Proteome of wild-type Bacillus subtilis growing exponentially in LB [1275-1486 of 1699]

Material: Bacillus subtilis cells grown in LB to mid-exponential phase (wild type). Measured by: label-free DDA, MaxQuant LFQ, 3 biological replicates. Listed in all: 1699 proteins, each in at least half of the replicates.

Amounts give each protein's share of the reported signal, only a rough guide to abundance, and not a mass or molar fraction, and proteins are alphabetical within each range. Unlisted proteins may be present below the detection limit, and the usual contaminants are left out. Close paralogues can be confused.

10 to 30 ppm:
gene	protein
amiN	Amicoumacin kinase
argH	Argininosuccinate lyase
artM	Arginine transport ATP-binding protein ArtM
cadA	Cadmium, zinc and cobalt-transporting ATPase
cdaA	Cyclic di-AMP synthase CdaA
coaD	Phosphopantetheine adenylyltransferase
cobB	NAD-dependent protein deacetylase
copZ	Copper chaperone CopZ
cssR	Transcriptional regulatory protein CssR
ctsR	Transcriptional regulator CtsR
cutJ	Copper transport protein CutJ
cysE	Serine acetyltransferase
cysI	Sulfite reductase [NADPH] hemoprotein beta-component
cysJ	Sulfite reductase [NADPH] flavoprotein alpha-component
divIB	Cell division protein DivIB
dnaB	Replicative helicase loading/DNA remodeling protein DnaB
dnaD	Replicative helicase loading/DNA remodeling protein DnaD
ecsB	Protein EcsB
exoA	Exodeoxyribonuclease
fapR	Transcription factor FapR
flgL	Flagellar hook-associated protein 3
flhA	Flagellar biosynthesis protein FlhA
flhP	Flagellar hook-basal body complex protein FlhP
fliI	Flagellum-specific ATP synthase
floT	Flotillin-like protein FloT
fni	Isopentenyl-diphosphate delta-isomerase
fra	Intracellular iron chaperone frataxin
gbsB	Choline dehydrogenase
glcF	Probable glycolate oxidase iron-sulfur subunit
glcR	HTH-type transcriptional repressor GlcR
glcT	PtsGHI operon antiterminator
glpQ	Glycerophosphodiester phosphodiesterase
gmuR	HTH-type transcriptional regulator GmuR
gutB	Sorbitol dehydrogenase
helD	DNA helicase IV
holA	DNA polymerase III subunit delta
ilvE	Branched-chain-amino-acid transaminase 1
iolE	Inosose dehydratase
iolX	scyllo-inositol 2-dehydrogenase (NAD(+))
kinC	Sporulation kinase C
ktrA	Ktr system potassium uptake protein A
lgt	Phosphatidylglycerol--prolipoprotein diacylglyceryl transferase
licB	Lichenan-specific phosphotransferase enzyme IIB component
lnrK	Transcriptional regulatory protein LnrK
lrpA	HTH-type transcriptional regulator LrpA
lrpC	HTH-type transcriptional regulator LrpC
lytT	Sensory transduction protein LytT
maf	dTTP/UTP pyrophosphatase
malK	Sensor histidine kinase MalK
menA	1,4-dihydroxy-2-naphthoate octaprenyltransferase
mgtE	Magnesium transporter MgtE
mhqA	Putative ring-cleaving dioxygenase MhqA
miaA	tRNA dimethylallyltransferase
moaA	GTP 3',8-cyclase
mprF	Phosphatidylglycerol lysyltransferase
mreBH	Cell shape-determining protein MreBH
mtnD	Acireductone dioxygenase
mtnE	L-glutamine--4-(methylsulfanyl)-2-oxobutanoate aminotransferase
mtnU	2-oxoglutaramate amidase
nagP	PTS system N-acetylglucosamine-specific EIICB component
nasD	Nitrite reductase [NAD(P)H]
ndoAI	Antitoxin EndoAI
nfeD1	Membrane protein NfeD1b
oppB	Oligopeptide transport system permease protein OppB
oppF	Oligopeptide transport ATP-binding protein OppF
padC	Phenolic acid decarboxylase PadC
panE	2-dehydropantoate 2-reductase
pbpE	Penicillin-binding protein 4*
pgpH	Cyclic-di-AMP phosphodiesterase PgpH
priA	Replication restart protein PriA
prmC	Release factor glutamine methyltransferase
purF	Amidophosphoribosyltransferase
putC	1-pyrroline-5-carboxylate dehydrogenase 2
pxpA	5-oxoprolinase subunit A
rapG	Regulatory protein RapG
recD2	ATP-dependent RecD2 DNA helicase
recF	DNA replication and repair protein RecF
recX	Regulatory protein RecX
rghR	HTH-type transcriptional repressor RghR
ribD	Riboflavin biosynthesis protein RibD
ribE	Riboflavin synthase
ribT	Protein RibT
rimI	Putative [ribosomal protein bS18]-alanine N-acetyltransferase
rlmH	Ribosomal RNA large subunit methyltransferase H
rocR	Transcriptional activator RocR
rpmE2	Large ribosomal subunit protein bL31B
rpmH	Large ribosomal subunit protein bL34
rqcP2	Ribosome-associated protein quality control protein P2
rsbRC	RsbT co-antagonist protein RsbRC
sacA	Sucrose-6-phosphate hydrolase
sacP	PTS system sucrose-specific EIIBC component
sigL	RNA polymerase sigma-54 factor
sinR	HTH-type transcriptional regulator SinR
smpB	SsrA-binding protein
tagB	Teichoic acid glycerol-phosphate primase
tasA	Major biofilm matrix component
thrZ	Threonine--tRNA ligase 2
tilS	tRNA(Ile)-lysidine synthase
truA	tRNA pseudouridine synthase A
xseB	Exodeoxyribonuclease 7 small subunit
xylR	Xylose repressor
xynB	Beta-xylosidase
yaaL	Uncharacterized protein YaaL
yabA	Replication initiation control protein YabA
yacL	Uncharacterized PIN and TRAM-domain containing protein YacL
ybcI	Uncharacterized protein YbcI
ybfN	Uncharacterized protein YbfN
ybzH	Uncharacterized HTH-type transcriptional regulator YbzH
ycbL	Uncharacterized transcriptional regulatory protein YcbL
ycbR	Uncharacterized protein YcbR
yccK	Uncharacterized oxidoreductase YccK
yclJ	Uncharacterized transcriptional regulatory protein YclJ
ycnB	Uncharacterized MFS-type transporter YcnB
ycsD	Uncharacterized protein YcsD
ydaG	General stress protein 26
ydaN	Uncharacterized protein YdaN
yddQ	Uncharacterized isochorismatase family protein YddQ
ydeO	UPF0750 membrane protein YdeO
ydfF	Uncharacterized HTH-type transcriptional regulator YdfF
ydjH	UPF0603 protein YdjH
yetH	Uncharacterized protein YetH
yfhM	AB hydrolase superfamily protein YfhM
yfhO	Uncharacterized protein YfhO
yfkN	Trifunctional nucleotide phosphoesterase protein YfkN
yfmP	HTH-type transcriptional regulator YfmP
yfnB	Putative HAD-hydrolase YfnB
yhaA	Putative amidohydrolase YhaA
yhbE	Uncharacterized protein YhbE
yhbF	Uncharacterized protein YhbF
yhbJ	Putative efflux system component YhbJ
yhcB	Uncharacterized protein YhcB
yhcG	Uncharacterized ABC transporter ATP-binding protein YhcG
yhcT	Uncharacterized RNA pseudouridine synthase YhcT
yheG	Uncharacterized protein YheG
yhjH	Uncharacterized HTH-type transcriptional regulator YhjH
yisK	Oxaloacetate tautomerase YisK
yitI	Uncharacterized N-acetyltransferase YitI
yitT	UPF0750 membrane protein YitT
yjbK	Putative triphosphatase YjbK
yjcD	Putative ATP-dependent DNA helicase YjcD
yjcQ	Uncharacterized protein YjcQ
yjdG	Uncharacterized N-acetyltransferase YjdG
yjdI	Putative Cys-tRNA(Pro)/Cys-tRNA(Cys) deacylase YjdI
yktA	UPF0223 protein YktA
ykuP	Probable flavodoxin 2
ykuU	Putative peroxiredoxin YkuU
ylbG	UPF0298 protein YlbG
ylqG	Uncharacterized protein YlqG
ylxF	FlaA locus 22.9 kDa protein
ymaD	Uncharacterized protein YmaD
ymfM	Uncharacterized membrane protein YmfM
yneF	UPF0154 protein YneF
yneQ	Uncharacterized protein YneQ
yobI	Uncharacterized membrane protein YobI
yobK	Immunity protein YobK
yodB	HTH-type transcriptional regulator YodB
yogA	Uncharacterized zinc-type alcohol dehydrogenase-like protein YogA
yokA	Resolvase homolog YokA
yopJ	SPbeta prophage-derived uncharacterized protein YopJ
yplP	Putative sigma L-dependent transcriptional regulator YplP
ypoC	Uncharacterized protein YpoC
yppE	Uncharacterized protein YppE
ypzJ	Uncharacterized protein YpzJ
yqgN	Uncharacterized protein YqgN
yqgV	UPF0045 protein YqgV
yqhQ	Uncharacterized protein YqhQ
yqjL	Uncharacterized protein YqjL
yqxK	Uncharacterized protein YqxK
yrhO	Uncharacterized protein YrhO
yrkA	UPF0053 protein YrkA
yrpB	Probable nitronate monooxygenase
yrvJ	Putative N-acetylmuramoyl-L-alanine amidase YrvJ
ysdB	Sigma-w pathway protein YsdB
ytcD	Uncharacterized HTH-type transcriptional regulator YtcD
ytkK	Putative oxidoreductase YtkK
ytlP	RNA 2',3'-cyclic phosphodiesterase
ytnP	Probable quorum-quenching lactonase YtnP
ytpB	Tetraprenyl-beta-curcumene synthase
ytrB	ABC transporter ATP-binding protein YtrB
ytxE	Uncharacterized protein YtxE
ytzB	Uncharacterized protein YtzB
yukB	ESX secretion system protein YukB
yunF	UPF0759 protein YunF
yurK	Uncharacterized HTH-type transcriptional regulator YurK
yurR	Uncharacterized oxidoreductase YurR
yuxG	Uncharacterized oxidoreductase YuxG
yuxO	Putative esterase ComA2
yvaQ	Putative sensory transducer protein YvaQ
yvcD	TPR repeat-containing protein YvcD
yvcN	Uncharacterized acetyltransferase YvcN
yvgL	Putative ABC transporter substrate-binding lipoprotein YvgL
yvrG	Sensor histidine kinase YvrG
yvrP	Putative efflux system protein YvrP
yvyC	Uncharacterized protein YvyC
yvyG	Uncharacterized protein YvyG
ywgB	Putative HTH-type transcriptional regulator YwgB
ywnA	Putative HTH-type transcriptional regulator YwnA
ywoC	Uncharacterized isochorismatase family protein YwoC
ywqA	Putative ATP-dependent helicase/translocase YwqA
ywqK	Immunity protein YwqK
yxcD	Uncharacterized protein YxcD
yxeI	Penicillin V acylase
yxiS	Uncharacterized protein YxiS
yxjG	Uncharacterized protein YxjG
yxjH	Uncharacterized protein YxjH
yxkD	UPF0750 membrane protein YxkD
yyaL	Uncharacterized protein YyaL
yybB	Probable metallo-hydrolase YybB
yybR	Uncharacterized HTH-type transcriptional regulator YybR
yycH	Two-component system WalR/WalK regulatory protein YycH
yycI	Two-component system WalR/WalK regulatory protein YycI
yydC	Uncharacterized protein YydC